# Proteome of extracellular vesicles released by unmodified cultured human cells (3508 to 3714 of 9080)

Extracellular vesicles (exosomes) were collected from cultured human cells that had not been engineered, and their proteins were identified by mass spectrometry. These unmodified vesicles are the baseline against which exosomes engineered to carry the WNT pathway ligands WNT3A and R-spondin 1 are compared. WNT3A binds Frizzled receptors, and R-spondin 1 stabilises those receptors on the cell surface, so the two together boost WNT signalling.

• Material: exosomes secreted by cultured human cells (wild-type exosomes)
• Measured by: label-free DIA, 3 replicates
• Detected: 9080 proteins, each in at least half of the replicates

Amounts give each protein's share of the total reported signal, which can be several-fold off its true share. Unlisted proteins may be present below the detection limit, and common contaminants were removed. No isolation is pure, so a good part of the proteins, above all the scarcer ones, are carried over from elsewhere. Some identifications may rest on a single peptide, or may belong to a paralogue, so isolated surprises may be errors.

gene name	accession	protein name	abundance (ppm)	annotated in
SLC35F2	Q8IXU6	Solute carrier family 35 member F2	23	membrane
ARID1A	O14497	AT-rich interactive domain-containing protein 1A	23	nucleus
EHBP1	Q8NDI1	EH domain-binding protein 1	23	cytoplasm and membrane
ENTPD6	O75354	Ectonucleoside triphosphate diphosphohydrolase 6	23	Golgi and secreted
TBC1D25	Q3MII6	TBC1 domain family member 25	23	cytoplasm and cytoplasmic vesicle
GPLD1	P80108	Phosphatidylinositol-glycan-specific phospholipase D	23	secreted
FAM98C	Q17RN3	Protein FAM98C	23	
MAPRE3	Q9UPY8	Microtubule-associated protein RP/EB family member 3	23	cytoplasm and cytoskeleton
CSNK1G1	Q9HCP0	Casein kinase I isoform gamma-1	23	cytoplasm
RNF149	Q8NC42	E3 ubiquitin-protein ligase RNF149	23	membrane
AFTPH	Q6ULP2	Aftiphilin	23	cytoplasm and perinuclear region
TOMM70	O94826	Mitochondrial import receptor subunit TOM70	23	mitochondrion
DHX8	Q14562	ATP-dependent RNA helicase DHX8	23	nucleus
TPST1	O60507	Protein-tyrosine sulfotransferase 1	23	Golgi
GNS	P15586	N-acetylglucosamine-6-sulfatase	23	lysosome
UVRAG	Q9P2Y5	UV radiation resistance-associated gene protein	23	late endosome and lysosome
SLAIN1	Q8ND83	SLAIN motif-containing protein 1	23	cytoplasm and cytoskeleton
MED8	Q96G25	Mediator of RNA polymerase II transcription subunit 8	23	nucleus
STAT6	P42226	Signal transducer and activator of transcription 6	23	cytoplasm and nucleus
LRRC58	Q96CX6	Leucine-rich repeat-containing protein 58	23	
PAN3	Q58A45	PAN2-PAN3 deadenylation complex subunit PAN3	23	cytoplasm and p-body
AHNAK	Q09666	Neuroblast differentiation-associated protein AHNAK	23	nucleus
ZNF92	Q03936	Zinc finger protein 92	23	nucleus
INPP1	P49441	Inositol polyphosphate 1-phosphatase	23	
STOM	P27105	Stomatin	23	cell membrane and cytoplasm
HSPBAP1	Q96EW2	HSPB1-associated protein 1	23	cytoplasm
PABPC3	Q9H361	Polyadenylate-binding protein 3	23	cytoplasm
TBC1D23	Q9NUY8	TBC1 domain family member 23	23	Golgi and cytoplasmic vesicle
SMARCA1	P28370	SWI/SNF-related matrix-associated actin-dependent regulator of chromatin subfamily A member 1	23	nucleus and chromosome
PCIF1	Q9H4Z3	mRNA (2'-O-methyladenosine-N(6)-)-methyltransferase	23	nucleus
SPAG1	Q07617	Sperm-associated antigen 1	23	cytoplasm and dynein axonemal particle
FXR2	P51116	RNA-binding protein FXR2	23	cytoplasm and cytoplasmic ribonucleoprotein granule
TBL3	Q12788	Transducin beta-like protein 3	23	nucleus and nucleolus
TRADD	Q15628	Tumor necrosis factor receptor type 1-associated DEATH domain protein	23	nucleus and cytoplasm
SMYD3	Q9H7B4	Histone-lysine N-methyltransferase SMYD3	23	cytoplasm and nucleus
RIF1	Q5UIP0	Telomere-associated protein RIF1	23	nucleus and chromosome
ETFB	P38117	Electron transfer flavoprotein subunit beta	23	mitochondrion
HIF1AN	Q9NWT6	Hypoxia-inducible factor 1-alpha inhibitor	23	nucleus and cytoplasm
TOM1L2	Q6ZVM7	TOM1-like protein 2	23	
RNASET2	O00584	Ribonuclease T2	23	secreted and lysosome
DCTN5	Q9BTE1	Dynactin subunit 5	23	cytoplasm and cytoskeleton
DAAM1	Q9Y4D1	Disheveled-associated activator of morphogenesis 1	23	cytoplasm and cytoskeleton
FANCB	Q8NB91	Fanconi anemia group B protein	23	nucleus
WTAP	Q15007	Pre-mRNA-splicing regulator WTAP	23	nucleus and nucleoplasm
NECAP1	Q8NC96	Adaptin ear-binding coat-associated protein 1	23	cytoplasmic vesicle and clathrin-coated vesicle membrane
PSME3IP1	Q9GZU8	PSME3-interacting protein	23	nucleus
HSBP1	O75506	Heat shock factor-binding protein 1	23	nucleus
GRB10	Q13322	Growth factor receptor-bound protein 10	23	cytoplasm
GRB2	P62993	Growth factor receptor-bound protein 2	23	nucleus and cytoplasm
ARSG	Q96EG1	Arylsulfatase G	23	lysosome
FHIP2A	Q5W0V3	FHF complex subunit HOOK interacting protein 2A	23	
ZFPL1	O95159	Zinc finger protein-like 1	23	Golgi
TUBGCP6	Q96RT7	Gamma-tubulin complex component 6	23	cytoplasm and cytoskeleton
TBC1D17	Q9HA65	TBC1 domain family member 17	23	cytoplasmic vesicle and autophagosome
LEPR	P48357	Leptin receptor	23	cell membrane and basolateral cell membrane
CCNK	O75909	Cyclin-K	23	nucleus
CIAPIN1	Q6FI81	Anamorsin	23	cytoplasm and nucleus
KDM5C	P41229	Lysine-specific demethylase 5C	23	nucleus
SIRT2	Q8IXJ6	NAD-dependent protein deacetylase sirtuin-2	23	nucleus and cytoplasm
PROSER2	Q86WR7	Proline and serine-rich protein 2	23	
BRK1	Q8WUW1	Protein BRICK1	23	cytoplasm and cytoskeleton
EPPK1	P58107	Epiplakin	23	cytoplasm and cytoskeleton
SLC4A2	P04920	Anion exchange protein 2	23	apical cell membrane and basolateral cell membrane
ZNF689	Q96CS4	Zinc finger protein 689	23	nucleus
STXBP4	Q6ZWJ1	Syntaxin-binding protein 4	23	cytoplasm
B3GNT2	Q9NY97	N-acetyllactosaminide beta-1,3-N-acetylglucosaminyltransferase 2	23	Golgi
LUM	P51884	Lumican	23	secreted and extracellular space
TSN	Q15631	Translin	23	cytoplasm and nucleus
MED16	Q9Y2X0	Mediator of RNA polymerase II transcription subunit 16	23	nucleus
MYO18B	Q8IUG5	Unconventional myosin-XVIIIb	23	cytoplasm and nucleus
ADD3	Q9UEY8	Gamma-adducin	23	cytoplasm and cytoskeleton
CDC45	O75419	Cell division control protein 45 homolog	23	nucleus and chromosome
CSNK1E	P49674	Casein kinase I isoform epsilon	23	cytoplasm and nucleus
RINT1	Q6NUQ1	RAD50-interacting protein 1	23	cytoplasm and endoplasmic reticulum
KMT2D	O14686	Histone-lysine N-methyltransferase 2D	23	nucleus
EFEMP1	Q12805	EGF-containing fibulin-like extracellular matrix protein 1	22	secreted and extracellular space
VPS13D	Q5THJ4	Intermembrane lipid transfer protein VPS13D	22	
DCAF11	Q8TEB1	DDB1- and CUL4-associated factor 11	22	
DDOST	P39656	Dolichyl-diphosphooligosaccharide--protein glycosyltransferase 48 kDa subunit	22	endoplasmic reticulum
APPL2	Q8NEU8	DCC-interacting protein 13-beta	22	early endosome membrane and nucleus
RAD54L2	Q9Y4B4	Helicase ARIP4	22	nucleus
DACH2	Q96NX9	Dachshund homolog 2	22	nucleus
GOT1	P17174	Aspartate aminotransferase, cytoplasmic	22	cytoplasm
JMJD4	Q9H9V9	2-oxoglutarate and iron-dependent oxygenase JMJD4	22	cytoplasm
C7orf25	Q9BPX7	UPF0415 protein C7orf25	22	
POLR2L	P62875	DNA-directed RNA polymerases I, II, and III subunit RPABC5	22	nucleus and nucleolus
MAP2K3	P46734	Dual specificity mitogen-activated protein kinase kinase 3	22	
MTCL2	O94964	Microtubule cross-linking factor 2	22	cytoplasm and cytoskeleton
CSRP2	Q16527	Cysteine and glycine-rich protein 2	22	nucleus
DAND5	Q8N907	DAN domain family member 5	22	secreted
RAD9A	Q99638	Cell cycle checkpoint control protein RAD9A	22	nucleus
EI24	O14681	Etoposide-induced protein 2.4 homolog	22	nucleus and cytoplasm
TAF5	Q15542	Transcription initiation factor TFIID subunit 5	22	nucleus
ANLN	Q9NQW6	Anillin	22	nucleus and cytoplasm
PLCB3	Q01970	1-phosphatidylinositol 4,5-bisphosphate phosphodiesterase beta-3	22	cytoplasm and membrane
FTSJ3	Q8IY81	pre-rRNA 2'-O-ribose RNA methyltransferase FTSJ3	22	nucleus and nucleolus
ATP6AP2	O75787	Renin receptor	22	endoplasmic reticulum and lysosome
NOP9	Q86U38	Nucleolar protein 9	22	
ATG13	O75143	Autophagy-related protein 13	22	cytoplasm and cytosol
WDR37	Q9Y2I8	WD repeat-containing protein 37	22	cytoplasm and nucleus
ARHGEF39	Q8N4T4	Rho guanine nucleotide exchange factor 39	22	cell membrane
AP3S2	P59780	AP-3 complex subunit sigma-2	22	Golgi and cytoplasmic vesicle membrane
LZTR1	Q8N653	Leucine-zipper-like transcriptional regulator 1	22	endomembrane system and recycling endosome
SENP3	Q9H4L4	Sentrin-specific protease 3	22	nucleus and nucleolus
PPIE	Q9UNP9	Peptidyl-prolyl cis-trans isomerase E	22	nucleus
ULK3	Q6PHR2	Serine/threonine-protein kinase ULK3	22	cytoplasm
AP5Z1	O43299	AP-5 complex subunit zeta-1	22	cytoplasm and nucleus
ATP8B2	P98198	Phospholipid-transporting ATPase ID	22	cell membrane and endoplasmic reticulum
GCC2	Q8IWJ2	GRIP and coiled-coil domain-containing protein 2	22	cytoplasm and Golgi
METTL3	Q86U44	N(6)-adenosine-methyltransferase catalytic subunit METTL3	22	nucleus and cytoplasm
PLOD2	O00469	Procollagen-lysine,2-oxoglutarate 5-dioxygenase 2	22	rough endoplasmic reticulum membrane
IFT25	Q9Y547	Intraflagellar transport protein 25 homolog	22	cell projection and cilium
FGFR2	P21802	Fibroblast growth factor receptor 2	22	cell membrane and Golgi
TOP3B	O95985	DNA topoisomerase 3-beta-1	22	
PRKCE	Q02156	Protein kinase C epsilon type	22	cytoplasm and cytoskeleton
MLST8	Q9BVC4	Target of rapamycin complex subunit LST8	22	lysosome and cytoplasm
STAT5B	P51692	Signal transducer and activator of transcription 5B	22	cytoplasm and nucleus
VHL	P40337	von Hippel-Lindau disease tumor suppressor	22	cytoplasm and cell membrane
ELOA2	Q8IYF1	Elongin-A2	22	nucleus
SUMF2	Q8NBJ7	Inactive C-alpha-formylglycine-generating enzyme 2	22	endoplasmic reticulum
CEMIP	Q8WUJ3	Cell migration-inducing and hyaluronan-binding protein	22	nucleus and cytoplasm
CNKSR3	Q6P9H4	Connector enhancer of kinase suppressor of ras 3	22	cytoplasm and apical cell membrane
PARP4	Q9UKK3	Protein mono-ADP-ribosyltransferase PARP4	22	cytoplasm and nucleus
AMOT	Q4VCS5	Angiomotin	22	cell junction and tight junction
HIVEP2	P31629	Transcription factor HIVEP2	22	nucleus
ME2	P23368	NAD-dependent malic enzyme, mitochondrial	22	mitochondrion
PKP2	Q99959	Plakophilin-2	22	nucleus and cell junction
MPRIP	Q6WCQ1	Myosin phosphatase Rho-interacting protein	22	cytoplasm and cytoskeleton
ERP29	P30040	Endoplasmic reticulum resident protein 29	22	endoplasmic reticulum and melanosome
P4HA2	O15460	Prolyl 4-hydroxylase subunit alpha-2	22	endoplasmic reticulum
POLR2E	P19388	DNA-directed RNA polymerases I, II, and III subunit RPABC1	22	nucleus and nucleolus
EVA1A	Q9H8M9	Protein eva-1 homolog A	22	endoplasmic reticulum and lysosome
NRF1	Q16656	Nuclear respiratory factor 1	22	nucleus
DIMT1	Q9UNQ2	Dimethyladenosine transferase	22	nucleus and nucleoplasm
NRBF2	Q96F24	Nuclear receptor-binding factor 2	22	nucleus and cytoplasm
MED22	Q15528	Mediator of RNA polymerase II transcription subunit 22	22	nucleus
PI4KB	Q9UBF8	Phosphatidylinositol 4-kinase beta	22	endomembrane system and mitochondrion
PEX19	P40855	Peroxisomal biogenesis factor 19	22	cytoplasm and peroxisome
DOCK9	Q9BZ29	Dedicator of cytokinesis protein 9	22	endomembrane system
RRBP1	Q9P2E9	Ribosome-binding protein 1	22	endoplasmic reticulum
ELP6	Q0PNE2	Elongator complex protein 6	22	cytoplasm and nucleus
FEZ2	Q9UHY8	Fasciculation and elongation protein zeta-2	21	
WRAP53	Q9BUR4	Telomerase Cajal body protein 1	21	nucleus and cajal body
PRKAB1	Q9Y478	5'-AMP-activated protein kinase subunit beta-1	21	
HSF1	Q00613	Heat shock factor protein 1	21	nucleus and cytoplasm
IFT172	Q9UG01	Intraflagellar transport protein 172 homolog	21	cell projection and cilium
BBS2	Q9BXC9	BBSome complex member BBS2	21	cell projection and cilium membrane
BCAR1	P56945	Breast cancer anti-estrogen resistance protein 1	21	cell junction and focal adhesion
SELENOO	Q9BVL4	Protein adenylyltransferase SelO, mitochondrial	21	mitochondrion
AGK	Q53H12	Acylglycerol kinase, mitochondrial	21	mitochondrion
SPDL1	Q96EA4	Protein Spindly	21	cytoplasm and cytoskeleton
RAB38	P57729	Ras-related protein Rab-38	21	cell membrane and melanosome
ELMOD2	Q8IZ81	ELMO domain-containing protein 2	21	
OTUD6B	Q8N6M0	Deubiquitinase OTUD6B	21	
AAAS	Q9NRG9	Aladin	21	nucleus and nuclear pore complex
ZBTB11	O95625	Zinc finger and BTB domain-containing protein 11	21	nucleus and nucleolus
BLOC1S4	Q9NUP1	Biogenesis of lysosome-related organelles complex 1 subunit 4	21	cytoplasm
LEO1	Q8WVC0	RNA polymerase-associated protein LEO1	21	nucleus
RIOK2	Q9BVS4	Serine/threonine-protein kinase RIO2	21	cytoplasm
PLCD3	Q8N3E9	1-phosphatidylinositol 4,5-bisphosphate phosphodiesterase delta-3	21	membrane and cytoplasm
COL5A2	P05997	Collagen alpha-2(V) chain	21	secreted and extracellular space
RSF1	Q96T23	Remodeling and spacing factor 1	21	nucleus
ACTR5	Q9H9F9	Actin-related protein 5	21	nucleus and cytoplasm
KLHL18	O94889	Kelch-like protein 18	21	
PLXDC2	Q6UX71	Plexin domain-containing protein 2	21	membrane
RNF14	Q9UBS8	E3 ubiquitin-protein ligase RNF14	21	cytoplasm and nucleus
DENND4A	Q7Z401	C-myc promoter-binding protein	21	nucleus
BRIX1	Q8TDN6	Ribosome biogenesis protein BRX1 homolog	21	nucleus and nucleolus
PPP1R10	Q96QC0	Serine/threonine-protein phosphatase 1 regulatory subunit 10	21	nucleus and chromosome
CAPN5	O15484	Calpain-5	21	
ZNF595	Q8IYB9	Zinc finger protein 595	21	nucleus
HPS5	Q9UPZ3	BLOC-2 complex member HPS5	21	cytoplasm and cytosol
STAM2	O75886	Signal transducing adapter molecule 2	21	cytoplasm and early endosome membrane
DNMT3A	Q9Y6K1	DNA (cytosine-5)-methyltransferase 3A	21	nucleus and chromosome
KDM3B	Q7LBC6	Lysine-specific demethylase 3B	21	nucleus
RPS6KA5	O75582	Ribosomal protein S6 kinase alpha-5	21	nucleus and cytoplasm
TCAF2	A6NFQ2	TRPM8 channel-associated factor 2	21	cell membrane
SHROOM1	Q2M3G4	Protein Shroom1	21	cytoplasm and cytoskeleton
ZC3HC1	Q86WB0	Zinc finger C3HC-type protein 1	21	nucleus
SEMA3G	Q9NS98	Semaphorin-3G	21	secreted
ADGRL3	Q9HAR2	Adhesion G protein-coupled receptor L3	21	cell membrane and postsynaptic cell membrane
POLR2D	O15514	DNA-directed RNA polymerase II subunit RPB4	21	nucleus
GSKIP	Q9P0R6	GSK3B-interacting protein	21	cytoplasm and nucleus
PRPF38B	Q5VTL8	Pre-mRNA-splicing factor 38B	21	nucleus
PRMT9	Q6P2P2	Protein arginine N-methyltransferase 9	21	cytoplasm
AGFG2	O95081	Arf-GAP domain and FG repeat-containing protein 2	21	
THRAP3	Q9Y2W1	Thyroid hormone receptor-associated protein 3	21	nucleus and nucleoplasm
KIAA1549L	Q6ZVL6	UPF0606 protein KIAA1549L	21	membrane
WDR43	Q15061	WD repeat-containing protein 43	21	nucleus and nucleolus
STON1	Q9Y6Q2	Stonin-1	21	cytoplasm and membrane
UBP1	Q9NZI7	Upstream-binding protein 1	21	nucleus
RAB14	P61106	Ras-related protein Rab-14	21	recycling endosome and early endosome membrane
TXLNA	P40222	Alpha-taxilin	21	
SERINC3	Q13530	Serine incorporator 3	21	cell membrane and Golgi
CPSF4	O95639	Cleavage and polyadenylation specificity factor subunit 4	21	nucleus
LYPLA2	O95372	Acyl-protein thioesterase 2	21	cytoplasm
NHERF2	Q15599	Na(+)/H(+) exchange regulatory cofactor NHE-RF2	21	endomembrane system and nucleus
B4GALT7	Q9UBV7	Beta-1,4-galactosyltransferase 7	21	Golgi
CRYBG3	Q68DQ2	Very large A-kinase anchor protein	21	
NIFK	Q9BYG3	MKI67 FHA domain-interacting nucleolar phosphoprotein	21	nucleus and nucleolus
ABHD14A	Q9BUJ0	Protein ABHD14A	21	cytoplasm and membrane
COL6A2	P12110	Collagen alpha-2(VI) chain	21	secreted and extracellular space
STAMBP	O95630	STAM-binding protein	21	nucleus and membrane
TTC12	Q9H892	Tetratricopeptide repeat protein 12	21	cytoplasm
E2F4	Q16254	Transcription factor E2F4	21	nucleus
BMP2K	Q9NSY1	BMP-2-inducible protein kinase	21	nucleus
SEPTIN3	Q9UH03	Neuronal-specific septin-3	21	cytoplasm and cytoskeleton